**Ovis aries JEQ12_008755 (Elongator complex protein 1) [A0A836AIL6]**

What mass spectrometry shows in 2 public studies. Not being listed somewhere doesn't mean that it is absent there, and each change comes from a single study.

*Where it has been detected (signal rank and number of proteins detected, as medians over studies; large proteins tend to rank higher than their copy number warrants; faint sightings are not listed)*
liver | #2100 of 4800 (1 study)

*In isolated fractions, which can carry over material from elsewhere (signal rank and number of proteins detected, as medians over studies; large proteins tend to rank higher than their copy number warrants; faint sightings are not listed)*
amniotic epithelial cells, microvesicle-depleted culture medium | #100 of 2100 (1 study)
amniotic epithelial cells, culture medium | #150 of 2400 (1 study)